**Proteome of cultured primary rat hepatocytes under a DMSO solvent control (1 to 215 of 2156)**

Primary hepatocytes isolated from rat liver were kept in culture for 24 hours in medium containing 1% DMSO. This is the vehicle control for an exposure study of the pesticide tebufenpyrad. Whole-cell lysates were digested and analysed by label-free mass spectrometry.

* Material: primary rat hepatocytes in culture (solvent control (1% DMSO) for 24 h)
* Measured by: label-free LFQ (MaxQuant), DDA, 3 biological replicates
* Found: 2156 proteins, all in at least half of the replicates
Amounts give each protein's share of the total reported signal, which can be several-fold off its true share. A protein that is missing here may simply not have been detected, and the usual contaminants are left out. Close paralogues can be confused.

| rank | gene | protein | abundance (ppm) |
| --- | --- | --- | --- |
| 1 | Bhmt | Betaine--homocysteine S-methyltransferase 1 | 15000 |
| 2 | Fabp1 | Fatty acid-binding protein, liver | 15000 |
| 3 | Cps1 | Carbamoyl-phosphate synthase [ammonia], mitochondrial | 15000 |
| 4 | Gstm1 | Glutathione S-transferase Mu 1 | 14000 |
| 5 | Ca3 | Carbonic anhydrase 3 | 12000 |
| 6 | Gsta1 | Glutathione S-transferase alpha-1 | 12000 |
| 7 | Glud1 | Glutamate dehydrogenase 1, mitochondrial | 11000 |
| 8 | Ass1 | Argininosuccinate synthase | 11000 |
| 9 | Gapdh | Glyceraldehyde-3-phosphate dehydrogenase | 10000 |
| 10 | Ugt2b17 | UDP-glucuronosyltransferase 2B17 | 9900 |
| 11 | Adh1 | Alcohol dehydrogenase 1 | 9700 |
| 12 | Ugt1a2 | UDP-glucuronosyltransferase 1-2 | 9000 |
| 13 | Mgst1 | Microsomal glutathione S-transferase 1 | 8700 |
| 14 | Eef1a1 | Elongation factor 1-alpha 1 | 7900 |
| 15 | Otc | Ornithine transcarbamylase, mitochondrial | 7600 |
| 16 | Aldob | Fructose-bisphosphate aldolase B | 7600 |
| 17 | Atp5f1b | ATP synthase F(1) complex catalytic subunit beta, mitochondrial | 7100 |
| 18 | Gstm2 | Glutathione S-transferase Mu 2 | 6900 |
| 19 | Ugt2b | UDP-glucuronosyltransferase 2B2 | 6900 |
| 20 | Cat | Catalase | 6600 |
| 21 | Ldha | L-lactate dehydrogenase A chain | 6600 |
| 22 | Actb | Actin, cytoplasmic 1 | 6500 |
| 23 | Mdh2 | Malate dehydrogenase, mitochondrial | 6400 |
| 24 | Rgn | Regucalcin | 6300 |
| 25 | Dbi | Acyl-CoA-binding protein | 6200 |
| 26 | Acsl1 | Long-chain-fatty-acid--CoA ligase 1 | 5800 |
| 27 | Got2 | Aspartate aminotransferase, mitochondrial | 5800 |
| 28 | Hmgcs2 | Hydroxymethylglutaryl-CoA synthase, mitochondrial | 5600 |
| 29 | Atp5f1a | ATP synthase F(1) complex subunit alpha, mitochondrial | 5200 |
| 30 | Tst | Thiosulfate sulfurtransferase | 5000 |
| 31 | Hspe1 | 10 kDa heat shock protein, mitochondrial | 5000 |
| 32 | Akr1c9 | 3-alpha-hydroxysteroid dehydrogenase | 5000 |
| 33 | Hadh | Hydroxyacyl-coenzyme A dehydrogenase, mitochondrial | 4900 |
| 34 | Mif | Macrophage migration inhibitory factor | 4700 |
| 35 | Pecr | Peroxisomal trans-2-enoyl-CoA reductase | 4600 |
| 36 | Akr1d1 | Aldo-keto reductase family 1 member D1 | 4600 |
| 37 | Prdx1 | Peroxiredoxin-1 | 4600 |
| 38 | Echs1 | Enoyl-CoA hydratase, mitochondrial | 4500 |
| 39 | Aldh2 | Aldehyde dehydrogenase, mitochondrial | 4500 |
| 40 | Arg1 | Arginase-1 | 4500 |
| 41 | Ppia | Peptidyl-prolyl cis-trans isomerase A | 4200 |
| 42 | Ephx1 | Epoxide hydrolase 1 | 4100 |
| 43 | Aldh6a1 | Methylmalonate-semialdehyde/malonate-semialdehyde dehydrogenase [acylating], mitochondrial | 4000 |
| 44 | P4hb | Protein disulfide-isomerase | 3900 |
| 45 | Cyb5a | Cytochrome b5 | 3900 |
| 46 | Prdx4 | Peroxiredoxin-4 | 3700 |
| 47 | Slc25a5 | ADP/ATP translocase 2 | 3700 |
| 48 | Baat | Bile acid-CoA:amino acid N-acyltransferase | 3700 |
| 49 | Aldh8a1 | 2-aminomuconic semialdehyde dehydrogenase | 3500 |
| 50 | Acaa2 | 3-ketoacyl-CoA thiolase, mitochondrial | 3500 |
| 51 | Bdh1 | D-beta-hydroxybutyrate dehydrogenase, mitochondrial | 3400 |
| 52 | Pgam1 | Phosphoglycerate mutase 1 | 3400 |
| 53 | Comt | Catechol O-methyltransferase | 3400 |
| 54 | Ces1f | Liver carboxylesterase 1F | 3300 |
| 55 | Sult1a1 | Sulfotransferase 1A1 | 3300 |
| 56 | Calr | Calreticulin | 3100 |
| 57 | Mt-co2 | Cytochrome c oxidase subunit 2 | 3100 |
| 58 | Hspd1 | 60 kDa heat shock protein, mitochondrial | 3000 |
| 59 | Rdh7 | Retinol dehydrogenase 7 | 2900 |
| 60 | Hspa5 | Endoplasmic reticulum chaperone BiP | 2800 |
| 61 | Hsp90ab1 | Heat shock protein HSP 90-beta | 2800 |
| 62 | Abhd14b | Putative protein-lysine deacylase ABHD14B | 2800 |
| 63 | Tubb4b | Tubulin beta-4B chain | 2800 |
| 64 | Asl | Argininosuccinate lyase | 2700 |
| 65 | Cth | Cystathionine gamma-lyase | 2700 |
| 66 | Aldh4a1 | Delta-1-pyrroline-5-carboxylate dehydrogenase, mitochondrial | 2700 |
| 67 | Eno1 | Alpha-enolase | 2600 |
| 68 | Uqcrc2 | Cytochrome b-c1 complex subunit 2, mitochondrial | 2600 |
| 69 | Aldh3a2 | Aldehyde dehydrogenase family 3 member A2 | 2600 |
| 70 | Pdia3 | Protein disulfide-isomerase A3 | 2500 |
| 71 | Ahcy | Adenosylhomocysteinase | 2500 |
| 72 | Cox5a | Cytochrome c oxidase subunit 5A, mitochondrial | 2500 |
| 73 | Gnmt | Glycine N-methyltransferase | 2500 |
| 74 | Etfa | Electron transfer flavoprotein subunit alpha, mitochondrial | 2400 |
| 75 | Idh1 | Isocitrate dehydrogenase [NADP] cytoplasmic | 2400 |
| 76 | Nipsnap1 | Nipsnap homolog 1 | 2400 |
| 77 | Fah | Fumarylacetoacetase | 2400 |
| 78 | Hspa8 | Heat shock cognate 71 kDa protein | 2400 |
| 79 | Acaa1a | 3-ketoacyl-CoA thiolase A, peroxisomal | 2400 |
| 80 | Ces1d | Carboxylesterase 1D | 2300 |
| 81 | Cox6b1 |  | 2300 |
| 82 | Aldh9a1 | 4-trimethylaminobutyraldehyde dehydrogenase | 2300 |
| 83 | Cyp2e1 | Cytochrome P450 2E1 | 2300 |
| 84 | Gsta6 | Glutathione S-transferase A6 | 2300 |
| 85 | Atp5f1c | ATP synthase F(1) complex subunit gamma, mitochondrial | 2200 |
| 86 | Ywhae | 14-3-3 protein epsilon | 2200 |
| 87 | Cycs | Cytochrome c, somatic | 2200 |
| 88 | Pygl | Glycogen phosphorylase, liver form | 2200 |
| 89 | Tuba1c | Tubulin alpha-1C chain | 2200 |
| 90 | Atp5po | ATP synthase peripheral stalk subunit OSCP, mitochondrial | 2100 |
| 91 | Tkt | Transketolase | 2100 |
| 92 | Cox8a | Cytochrome c oxidase subunit 8A, mitochondrial | 2100 |
| 93 | Sult1e1 | Sulfotransferase 1E1 | 2100 |
| 94 | Dcxr | L-xylulose reductase | 2000 |
| 95 | Qdpr | Dihydropteridine reductase | 2000 |
| 96 | Ugt1a1 | UDP-glucuronosyltransferase 1A1 | 2000 |
| 97 | Ywhaz | 14-3-3 protein zeta/delta | 2000 |
| 98 | Hsd17b10 | 3-hydroxyacyl-CoA dehydrogenase type-2 | 2000 |
| 99 | A0A0G2JTB1 |  | 2000 |
| 100 | Mttp | Microsomal triglyceride transfer protein large subunit | 2000 |
| 101 | Pgk1 | Phosphoglycerate kinase 1 | 2000 |
| 102 | Gpd1 | Glycerol-3-phosphate dehydrogenase [NAD(+)], cytoplasmic | 2000 |
| 103 | Rpn2 | Dolichyl-diphosphooligosaccharide--protein glycosyltransferase subunit 2 | 1900 |
| 104 | Hsd11b1 | 11-beta-hydroxysteroid dehydrogenase 1 | 1900 |
| 105 | Pebp1 | Phosphatidylethanolamine-binding protein 1 | 1900 |
| 106 | Acat1 | Acetyl-CoA acetyltransferase, mitochondrial | 1900 |
| 107 | Hpd | 4-hydroxyphenylpyruvate dioxygenase | 1900 |
| 108 | Gsta2 | Glutathione S-transferase alpha-2 | 1900 |
| 109 | Acadl | Long-chain specific acyl-CoA dehydrogenase, mitochondrial | 1900 |
| 110 | Vdac1 | Non-selective voltage-gated ion channel VDAC1 | 1800 |
| 111 | Atp5pd | ATP synthase peripheral stalk subunit d, mitochondrial | 1800 |
| 112 | Cyp2c11 | Cytochrome P450 2C11 | 1800 |
| 113 | Phb2 | Prohibitin-2 | 1800 |
| 114 | Cox5b | Cytochrome c oxidase subunit 5B, mitochondrial | 1800 |
| 115 | Aldh7a1 | Alpha-aminoadipic semialdehyde dehydrogenase | 1700 |
| 116 | Tubb2a | Tubulin beta-2A chain | 1700 |
| 117 | Prdx6 | Peroxiredoxin-6 | 1700 |
| 118 | Phb1 | Prohibitin 1 | 1700 |
| 119 | Nit2 | Omega-amidase NIT2 | 1700 |
| 120 | Pah | Phenylalanine-4-hydroxylase | 1700 |
| 121 | Hsp90b1 | Endoplasmin | 1700 |
| 122 | Gulo | L-gulonolactone oxidase | 1700 |
| 123 | Scp2 | Sterol carrier protein 2 | 1700 |
| 124 | Fbp1 | Fructose-1,6-bisphosphatase 1 | 1600 |
| 125 | Gstz1 | Maleylacetoacetate isomerase | 1600 |
| 126 | Nme2 | Nucleoside diphosphate kinase B | 1600 |
| 127 | Rplp1 | Large ribosomal subunit protein P1 | 1600 |
| 128 | Etfb | Electron transfer flavoprotein subunit beta | 1600 |
| 129 | Cox4i1 | Cytochrome c oxidase subunit 4 isoform 1, mitochondrial | 1600 |
| 130 | Psme2 | Proteasome activator complex subunit 2 | 1600 |
| 131 | Tpi1 | Triosephosphate isomerase | 1600 |
| 132 | Khk | Ketohexokinase | 1500 |
| 133 | Pc | Pyruvate carboxylase, mitochondrial | 1500 |
| 134 | Uqcrh | Cytochrome b-c1 complex subunit 6, mitochondrial | 1500 |
| 135 | Cox6c2 | Cytochrome c oxidase subunit 6C-2 | 1500 |
| 136 | Cox6a1 | Cytochrome c oxidase subunit 6A1, mitochondrial | 1500 |
| 137 | Decr1 | 2,4-dienoyl-CoA reductase [(3E)-enoyl-CoA-producing], mitochondrial | 1400 |
| 138 | Mdh1 | Malate dehydrogenase, cytoplasmic | 1400 |
| 139 | Atp5pb | ATP synthase peripheral stalk subunit b, mitochondrial | 1400 |
| 140 | Calm3/Calm2/Calm1 | Calmodulin-3 | 1400 |
| 141 | Aldh1l1 | Cytosolic 10-formyltetrahydrofolate dehydrogenase | 1400 |
| 142 | Pgrmc1 | Membrane-associated progesterone receptor component 1 | 1400 |
| 143 | Gpx1 | Glutathione peroxidase 1 | 1400 |
| 144 | Atp5mf | ATP synthase F(0) complex subunit f, mitochondrial | 1400 |
| 145 | Atp5me | ATP synthase F(0) complex subunit e, mitochondrial | 1400 |
| 146 | Ndufa4 |  | 1400 |
| 147 | Adk | Adenosine kinase | 1400 |
| 148 | Tkfc | Triokinase/FMN cyclase | 1400 |
| 149 | Cyp2d26 | Cytochrome P450 2D26 | 1400 |
| 150 | Sord | Sorbitol dehydrogenase | 1400 |
| 151 | Dstn | Destrin | 1400 |
| 152 | Sult1b1 | Sulfotransferase 1B1 | 1300 |
| 153 | Slc25a13 | Electrogenic aspartate/glutamate antiporter SLC25A13, mitochondrial | 1300 |
| 154 | Eif5a | Eukaryotic translation initiation factor 5A-1 | 1300 |
| 155 | Arf5 | ADP-ribosylation factor 5 | 1300 |
| 156 | Pnp | Purine nucleoside phosphorylase | 1300 |
| 157 | Txn | Thioredoxin | 1300 |
| 158 | Ftcd | Formimidoyltransferase-cyclodeaminase | 1300 |
| 159 | Rps5 | Small ribosomal subunit protein uS7 | 1300 |
| 160 | Akr1a1 | Aldo-keto reductase family 1 member A1 | 1300 |
| 161 | Ddt | D-dopachrome decarboxylase | 1300 |
| 162 | Mat1a | S-adenosylmethionine synthase isoform type-1 | 1300 |
| 163 | Cox7a2 | Cytochrome c oxidase subunit 7A2, mitochondrial | 1300 |
| 164 | Cyp2c6 | Cytochrome P450 2C6 | 1200 |
| 165 | Pklr | Pyruvate kinase PKLR | 1200 |
| 166 | Eef2 | Elongation factor 2 | 1200 |
| 167 | Pon1 | Serum paraoxonase/arylesterase 1 | 1200 |
| 168 | Dld | Dihydrolipoyl dehydrogenase, mitochondrial | 1200 |
| 169 | Slc25a3 | Solute carrier family 25 member 3 | 1200 |
| 170 | Sod1 | Superoxide dismutase [Cu-Zn] | 1200 |
| 171 | Hoga1 | 4-hydroxy-2-oxoglutarate aldolase, mitochondrial | 1200 |
| 172 | Gcsh | Glycine cleavage system H protein, mitochondrial | 1200 |
| 173 | Hadha | Trifunctional enzyme subunit alpha, mitochondrial | 1100 |
| 174 | Ivd | Isovaleryl-CoA dehydrogenase, mitochondrial | 1100 |
| 175 | Echdc2 | Enoyl CoA hydratase domain containing 2 | 1100 |
| 176 | C1qbp | Complement component 1 Q subcomponent-binding protein, mitochondrial | 1100 |
| 177 | Ak2 | Adenylate kinase 2, mitochondrial | 1100 |
| 178 | Tuba1b | Tubulin alpha-1B chain | 1100 |
| 179 | Ptgr1 | Prostaglandin reductase 1 | 1100 |
| 180 | Vdac3 | Non-selective voltage-gated ion channel VDAC3 | 1100 |
| 181 | Alb | Albumin | 1100 |
| 182 | Vcp | Transitional endoplasmic reticulum ATPase | 1100 |
| 183 | Atp5f1d | ATP synthase F(1) complex subunit delta, mitochondrial | 1100 |
| 184 | Pdia6 | Protein disulfide-isomerase A6 | 1100 |
| 185 | Atp5mg | ATP synthase F(0) complex subunit g, mitochondrial | 1100 |
| 186 | Csad | Cysteine sulfinic acid decarboxylase | 1100 |
| 187 | Atp5pf | ATP synthase peripheral stalk subunit F6, mitochondrial | 1100 |
| 188 | Cyp2c7 | Cytochrome P450 2C7 | 1100 |
| 189 | Ptms | Parathymosin | 1100 |
| 190 | Prdx5 | Peroxiredoxin-5, mitochondrial | 1100 |
| 191 | Fh | Fumarate hydratase, mitochondrial | 1100 |
| 192 | Myo1b | Unconventional myosin-Ib | 1100 |
| 193 | Rplp2 | Large ribosomal subunit protein P2 | 1100 |
| 194 | Sdha | Succinate dehydrogenase [ubiquinone] flavoprotein subunit, mitochondrial | 1000 |
| 195 | Aadat | Kynurenine/alpha-aminoadipate aminotransferase, mitochondrial | 1000 |
| 196 | Lap3 | Cytosol aminopeptidase | 1000 |
| 197 | Ppib | Peptidyl-prolyl cis-trans isomerase B | 1000 |
| 198 | LOC100360573 | 40S ribosomal protein S12 | 1000 |
| 199 | Hsd17b4 | Peroxisomal multifunctional enzyme type 2 | 1000 |
| 200 | Rpl15 | Large ribosomal subunit protein eL15 | 1000 |
| 201 | Eci1 | Enoyl-CoA delta isomerase 1, mitochondrial | 1000 |
| 202 | Cyb5r3 | NADH-cytochrome b5 reductase 3 | 1000 |
| 203 | Cyp2d1 | Cytochrome P450 2D1 | 1000 |
| 204 | Ugt2b15 | UDP-glucuronosyltransferase 2B15 | 1000 |
| 205 | Rps15 | Small ribosomal subunit protein uS19 | 1000 |
| 206 | Tpt1 | Translationally-controlled tumor protein | 990 |
| 207 | Gstk1 | Glutathione S-transferase kappa 1 | 990 |
| 208 | Dmgdh | Dimethylglycine dehydrogenase, mitochondrial | 980 |
| 209 | Hacl1 | 2-hydroxyacyl-CoA lyase 1 | 980 |
| 210 | Hadhb | Trifunctional enzyme subunit beta, mitochondrial | 980 |
| 211 | Glyatl1 | Glycine N-acyltransferase-like protein | 980 |
| 212 | Gbe1 | 1,4-alpha-glucan branching enzyme | 970 |
| 213 | Rpsa | Small ribosomal subunit protein uS2 | 960 |
| 214 | Esd | S-formylglutathione hydrolase | 950 |
| 215 | Slc25a12 | Electrogenic aspartate/glutamate antiporter SLC25A12, mitochondrial | 940 |

The most abundant proteins are typical of liver parenchymal cells. They include urea cycle enzymes (Cps1, Ass1, Otc, Arg1), betaine–homocysteine methyltransferase, liver fatty acid-binding protein, and many detoxification enzymes such as glutathione S-transferases and UDP-glucuronosyltransferases. Cultured hepatocytes lose some in vivo functions over time, so levels of cytochrome P450s and other liver-specific enzymes may differ from those in intact liver.